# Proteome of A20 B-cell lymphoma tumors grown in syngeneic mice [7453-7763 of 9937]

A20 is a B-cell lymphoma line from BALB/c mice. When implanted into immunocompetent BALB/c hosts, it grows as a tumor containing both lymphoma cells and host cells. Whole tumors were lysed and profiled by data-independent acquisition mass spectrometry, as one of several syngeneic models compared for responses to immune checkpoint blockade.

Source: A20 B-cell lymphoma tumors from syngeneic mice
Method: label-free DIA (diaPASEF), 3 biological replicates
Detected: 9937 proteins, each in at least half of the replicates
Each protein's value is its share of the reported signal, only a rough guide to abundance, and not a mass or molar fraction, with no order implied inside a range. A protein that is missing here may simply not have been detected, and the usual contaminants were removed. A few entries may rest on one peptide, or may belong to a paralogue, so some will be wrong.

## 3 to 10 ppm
Symbol	Name
A1bg	Alpha-1B-glycoprotein
Abcg1	ATP-binding cassette sub-family G member 1
Acyp2	Acylphosphatase-2
Adcy7	Adenylate cyclase type 7
Adnp2	Activity-dependent neuroprotector homeobox protein 2
Adra2a	Alpha-2A adrenergic receptor
Aff4	AF4/FMR2 family member 4
Agtrap	Type-1 angiotensin II receptor-associated protein
Ahr	Aryl hydrocarbon receptor
Als2	Alsin
Ankrd13c	Ankyrin repeat domain-containing protein 13C
Ap3m2	AP-3 complex subunit mu-2
Apoc4	Apolipoprotein C-IV
Arhgap5	Rho GTPase-activating protein 5
Arhgef4	Rho guanine nucleotide exchange factor 4
Arid5a	AT-rich interactive domain-containing protein 5A
Arl15	ADP-ribosylation factor-like protein 15
Arl2bp	ADP-ribosylation factor-like protein 2-binding protein
Arv1	Protein ARV1
Arvcf	Splicing regulator ARVCF
Asxl2	Putative Polycomb group protein ASXL2
Atg9a	Autophagy-related protein 9A
Atxn1	Ataxin-1
B3galnt1	UDP-GalNAc:beta-1,3-N-acetylgalactosaminyltransferase 1
Bad	Bcl2-associated agonist of cell death
Bahd1	Bromo adjacent homology domain-containing 1 protein
Bcdin3d	RNA 5'-monophosphate methyltransferase
Bcor	BCL-6 corepressor
Bcr	Breakpoint cluster region protein
Bfar	Bifunctional apoptosis regulator
Blk	Tyrosine-protein kinase Blk
Bltp1	Bridge-like lipid transfer protein family member 1
Bmpr2	Bone morphogenetic protein receptor type-2
Bnc1	Zinc finger protein basonuclin-1
Borcs6	BLOC-1-related complex subunit 6
Borcs7	BLOC-1-related complex subunit 7
Brwd3	Bromodomain and WD repeat-containing protein 3
Btla	B- and T-lymphocyte attenuator
C9orf72	Guanine nucleotide exchange factor C9orf72 homolog
Cacna2d1	Voltage-dependent calcium channel subunit alpha-2/delta-1
Camkk2	Calcium/calmodulin-dependent protein kinase kinase 2
Ccdc102a	Coiled-coil domain-containing protein 102A
Cd2	T-cell surface antigen CD2
Cd300lf	CMRF35-like molecule 1
Cdk5rap2	CDK5 regulatory subunit-associated protein 2
Cdpf1	Cysteine-rich DPF motif domain-containing protein 1
Ceacam1	Cell adhesion molecule CEACAM1
Cfap410	Cilia- and flagella-associated protein 410
Cfp	Properdin
Chil3	Chitinase-like protein 3
Cibar1	CBY1-interacting BAR domain-containing protein 1
Cic	Protein capicua homolog
Clcn4	H(+)/Cl(-) exchange transporter 4
Clcn5	H(+)/Cl(-) exchange transporter 5
Clcn6	H(+)/Cl(-) exchange transporter 6
Cluap1	Clusterin-associated protein 1
Cmtr2	Cap-specific mRNA (nucleoside-2'-O-)-methyltransferase 2
Cntrl	Centriolin
Cpb2	Carboxypeptidase B2
Cul7	Cullin-7
Cyb561d1	Probable transmembrane reductase CYB561D1
Cygb	Cytoglobin
Ddhd1	Phospholipase DDHD1
Dgcr6	Protein DGCR6
Dhtkd1	2-oxoadipate dehydrogenase complex component E1
Dnm3	Dynamin-3
Dock3	Dedicator of cytokinesis protein 3
Dok2	Docking protein 2
Dpep1	Dipeptidase 1
Dse	Dermatan-sulfate epimerase
Dstyk	Dual serine/threonine and tyrosine protein kinase
Dtl	Denticleless protein homolog
Dvl3	Segment polarity protein dishevelled homolog DVL-3
Ear1	Eosinophil cationic protein 1
Edem1	ER degradation-enhancing alpha-mannosidase-like protein 1
Edrf1	Erythroid differentiation-related factor 1
Eif1ad	Probable RNA-binding protein EIF1AD
Elk3	ETS domain-containing protein Elk-3
Elk4	ETS domain-containing protein Elk-4
Ercc1	DNA excision repair protein ERCC-1
Ercc5	DNA excision repair protein ERCC-5
Ext1	Exostosin-1
Fam120c	Constitutive coactivator of PPAR-gamma-like protein 2
Fancg	Fanconi anemia group G protein homolog
Fbxl3	F-box/LRR-repeat protein 3
Fdx2	Ferredoxin-2, mitochondrial
Fes	Tyrosine-protein kinase Fes/Fps
Fez2	Fasciculation and elongation protein zeta-2
Fggy	FGGY carbohydrate kinase domain-containing protein
Folr2	Folate receptor beta
Foxj2	Forkhead box protein J2
Fpgt	Fucose-1-phosphate guanylyltransferase
Gbe1	1,4-alpha-glucan-branching enzyme
Gdpgp1	GDP-D-glucose phosphorylase 1
Gem	GTP-binding protein GEM
Gid4	Glucose-induced degradation protein 4 homolog
Glcci1	Glucocorticoid-induced transcript 1 protein
Gmeb1	Glucocorticoid modulatory element-binding protein 1
Gna14	Guanine nucleotide-binding protein subunit alpha-14
Gpr18	N-arachidonyl glycine receptor
Gsap	Gamma-secretase-activating protein
Gtdc1	tRNA-queuosine alpha-mannosyltransferase
Gvin1	Interferon-induced very large GTPase 1
Gzmc	Granzyme C
Hexim1	Protein HEXIM1
Hif1a	Hypoxia-inducible factor 1-alpha
Hook2	Protein Hook homolog 2
Hspb8	Heat shock protein beta-8
Hydin	Hydrocephalus-inducing protein
Ifi211	Interferon-activable protein 211
Ifnar1	Interferon alpha/beta receptor 1
Ift27	Intraflagellar transport protein 27 homolog
Igfals	Insulin-like growth factor-binding protein complex acid labile subunit
Igsf6	Immunoglobulin superfamily member 6
Il9r	Interleukin-9 receptor
Ino80b	INO80 complex subunit B
Itga3	Integrin alpha-3
Jade1	Protein Jade-1
Kansl1	KAT8 regulatory NSL complex subunit 1
Kcnj10	ATP-sensitive inward rectifier potassium channel 10
Kdm3a	Lysine-specific demethylase 3A
Kdm4b	Lysine-specific demethylase 4B
Kics2	KICSTOR subunit 2
Kif13a	Kinesin-like protein KIF13A
Kif16b	Kinesin-like protein KIF16B
Klf16	Krueppel-like factor 16
Klhl24	Kelch-like protein 24
L1cam	Neural cell adhesion molecule L1
Lbp	Lipopolysaccharide-binding protein
Ldb1	LIM domain-binding protein 1
Lipt2	Octanoyl-[acyl-carrier-protein]:protein N-octanoyltransferase LIPT2, mitochondrial
Lmtk2	Serine/threonine-protein kinase LMTK2
Mamdc2	MAM domain-containing protein 2
Manea	Glycoprotein endo-alpha-1,2-mannosidase
Mbl1	Mannose-binding protein A
Mbp	Myelin basic protein
Mbtps1	Membrane-bound transcription factor site-1 protease
Mcph1	Microcephalin
Mea1	Male-enhanced antigen 1
Meis1	Homeobox protein Meis1
Met	Hepatocyte growth factor receptor
Mettl21A	Protein N-lysine methyltransferase METTL21A
Mfsd3	Major facilitator superfamily domain-containing protein 3
Micall1	MICAL-like protein 1
Miga2	Mitoguardin 2
Minar1	Major intrinsically disordered Notch2-binding receptor 1
Mindy2	Ubiquitin carboxyl-terminal hydrolase MINDY-2
Mmadhc	Cobalamin trafficking protein CblD
Mpg	DNA-3-methyladenine glycosylase
Mrtfb	Myocardin-related transcription factor B
Msantd2	Myb/SANT-like DNA-binding domain-containing protein 2
Msl3	MSL complex subunit 3
Mtm1	Myotubularin
Mus81	Structure-specific endonuclease subunit MUS81
Mxi1	Max-interacting protein 1
Myc	Myc proto-oncogene protein
Myct1	Myc target protein 1
Myo1d	Unconventional myosin-Id
Nadsyn1	Glutamine-dependent NAD(+) synthetase
Naif1	Nuclear apoptosis-inducing factor 1
Narf	Nuclear prelamin A recognition factor
Nat2	Arylamine N-acetyltransferase 2
Ncoa1	Nuclear receptor coactivator 1
Ndufa4l2	NADH dehydrogenase [ubiquinone] 1 alpha subcomplex subunit 4-like 2
Ndufaf6	NADH dehydrogenase (ubiquinone) complex I, assembly factor 6
Neil3	Endonuclease 8-like 3
Nek6	Serine/threonine-protein kinase Nek6
Nhsl3	NHS-like protein 3
Nipa2	Magnesium transporter NIPA2
Noct	Nocturnin
Nos3	Nitric oxide synthase 3
Nphp1	Nephrocystin-1
Nr2f6	Nuclear receptor subfamily 2 group F member 6
Nsd1	Histone-lysine N-methyltransferase, H3 lysine-36 specific
Osbpl1a	Oxysterol-binding protein-related protein 1
P01723	Ig lambda-1 chain V region
P01786	Ig heavy chain V region MOPC 47A
P01801	Ig heavy chain V-III region J606
P18525	Ig heavy chain V region 5-84
Pamr1	Inactive serine protease PAMR1
Pcgf6	Polycomb group RING finger protein 6
Pdzd11	PDZ domain-containing protein 11
Per1	Period circadian protein homolog 1
Pex7	Peroxisomal targeting signal 2 receptor
Pfkfb2	6-phosphofructo-2-kinase/fructose-2,6-bisphosphatase 2
Pgm5	Phosphoglucomutase-like protein 5
Phc3	Polyhomeotic-like protein 3
Plce1	1-phosphatidylinositol 4,5-bisphosphate phosphodiesterase epsilon-1
Plekha8	Pleckstrin homology domain-containing family A member 8
Plekhb2	Pleckstrin homology domain-containing family B member 2
Plekhm2	Pleckstrin homology domain-containing family M member 2
Plxdc2	Plexin domain-containing protein 2
Pms2	Mismatch repair endonuclease PMS2
Polh	DNA polymerase eta
Polk	DNA polymerase kappa
Ppm1h	Protein phosphatase 1H
Prelid1	PRELI domain-containing protein 1, mitochondrial
Prex1	Phosphatidylinositol 3,4,5-trisphosphate-dependent Rac exchanger 1 protein
Prkar2b	cAMP-dependent protein kinase type II-beta regulatory subunit
Prkg1	cGMP-dependent protein kinase 1
Prpf40b	Pre-mRNA-processing factor 40 homolog B
Ptk7	Inactive tyrosine-protein kinase 7
Ptpn13	Tyrosine-protein phosphatase non-receptor type 13
Q9CWB7	Glutaredoxin-like protein C5orf63 homolog
Q9DAY5	UPF0669 protein C6orf120 homolog
R3hcc1l	Coiled-coil domain-containing protein R3HCC1L
Rab3il1	Guanine nucleotide exchange factor for Rab-3A
Rab7b	Ras-related protein Rab-7b
Rara	Retinoic acid receptor alpha
Rarg	Retinoic acid receptor gamma
Rbm47	RNA-binding protein 47
Rccd1	RCC1 domain-containing protein 1
Rchy1	RING finger and CHY zinc finger domain-containing protein 1
Retreg1	Reticulophagy regulator 1
Rfxap	Regulatory factor X-associated protein
Rilpl1	RILP-like protein 1
Ripk2	Receptor-interacting serine/threonine-protein kinase 2
Rnf216	E3 ubiquitin-protein ligase RNF216
Rnf5	E3 ubiquitin-protein ligase RNF5
Rubcn	Run domain Beclin-1-interacting and cysteine-rich domain-containing protein
Sac3d1	SAC3 domain-containing protein 1
Samd4b	Protein Smaug homolog 2
Samsn1	SAM domain-containing protein SAMSN-1
Sardh	Sarcosine dehydrogenase, mitochondrial
Sass6	Spindle assembly abnormal protein 6 homolog
Scamp5	Secretory carrier-associated membrane protein 5
Selenon	Selenoprotein N
Senp6	Sentrin-specific protease 6
Sesn3	Sestrin-3
Sgcd	Delta-sarcoglycan
Sh3bp4	SH3 domain-binding protein 4
Ska1	SKA complex subunit 1
Slc15a3	Solute carrier family 15 member 3
Slc25a34	Solute carrier family 25 member 34
Slc26a2	Sulfate transporter
Slc37a1	Glucose-6-phosphate exchanger SLC37A1
Slc45a4	Solute carrier family 45 member 4
Slfn5	Schlafen family member 5
Slx4	Structure-specific endonuclease subunit SLX4
Snapc1	snRNA-activating protein complex subunit 1
Snapc3	snRNA-activating protein complex subunit 3
Snrnp48	U11/U12 small nuclear ribonucleoprotein 48 kDa protein
Snx19	Sorting nexin-19
Snx7	Sorting nexin-7
Sorbs2	Sorbin and SH3 domain-containing protein 2
Sort1	Sortilin
Sos2	Son of sevenless homolog 2
Spice1	Spindle and centriole-associated protein 1
Spidr	DNA repair-scaffolding protein
Sra1	Steroid receptor RNA activator 1
Ssh1	Protein phosphatase Slingshot homolog 1
St3gal1	CMP-N-acetylneuraminate-beta-galactosamide-alpha-2,3-sialyltransferase 1
St8sia4	CMP-N-acetylneuraminate-poly-alpha-2,8-sialyltransferase
Stab2	Stabilin-2
Sufu	Suppressor of fused homolog
Sv2a	Synaptic vesicle glycoprotein 2A
Syngr1	Synaptogyrin-1
Synpo2	Synaptopodin-2
Tab3	TGF-beta-activated kinase 1 and MAP3K7-binding protein 3
Taf1b	TATA box-binding protein-associated factor RNA polymerase I subunit B
Tbc1d20	TBC1 domain family member 20
Tgfbrap1	Transforming growth factor-beta receptor-associated protein 1
Timp1	Metalloproteinase inhibitor 1
Tjp2	Tight junction protein 2
Tlr3	Toll-like receptor 3
Tm6sf1	Transmembrane 6 superfamily member 1
Tmem120b	Transmembrane protein 120B
Tmem143	Transmembrane protein 143
Tmem144	Transmembrane protein 144
Tmem208	Transmembrane protein 208
Tmem234	Transmembrane protein 234
Tmem237	Transmembrane protein 237
Tmem242	Transmembrane protein 242
Tmem248	Transmembrane protein 248
Tmprss7	Transmembrane protease serine 7
Tmtc4	Protein O-mannosyl-transferase TMTC4
Tnfaip2	Tumor necrosis factor alpha-induced protein 2
Tnks2	Poly [ADP-ribose] polymerase tankyrase-2
Tnrc6a	Trinucleotide repeat-containing gene 6A protein
Tns2	Tensin-2
Tppp3	Tubulin polymerization-promoting protein family member 3
Trak1	Trafficking kinesin-binding protein 1
Trim3	Tripartite motif-containing protein 3
Trim72	Tripartite motif-containing protein 72
Trmt2b	tRNA (uracil-5-)-methyltransferase homolog B
Trmt44	Probable tRNA (uracil-O(2)-)-methyltransferase
Trpv4	Transient receptor potential cation channel subfamily V member 4
Tsc22d1	TSC22 domain family protein 1
Tspan8	Tetraspanin-8
Tspan9	Tetraspanin-9
Tti2	TELO2-interacting protein 2
Twsg1	Twisted gastrulation protein homolog 1
Ube3d	E3 ubiquitin-protein ligase E3D
Uqcc6	Ubiquinol-cytochrome c reductase complex assembly factor 6
Usp12	Ubiquitin carboxyl-terminal hydrolase 12
Usp3	Ubiquitin carboxyl-terminal hydrolase 3
Vldlr	Very low-density lipoprotein receptor
Vnn1	Pantetheinase
Wipi1	WD repeat domain phosphoinositide-interacting protein 1
Wwc2	Protein WWC2
Zbtb32	Zinc finger and BTB domain-containing protein 32
Zbtb44	Zinc finger and BTB domain-containing protein 44
Zdhhc24	Probable palmitoyltransferase ZDHHC24
Zdhhc4	Palmitoyltransferase ZDHHC4
Zfp26	Zinc finger protein 26
Zkscan1	Zinc finger protein with KRAB and SCAN domains 1
Znf260	Zinc finger protein 260
Znf296	Zinc finger protein 296
Znf672	Zinc finger protein 672
Znf8	Zinc finger protein 8
Zscan2	Zinc finger and SCAN domain-containing protein 2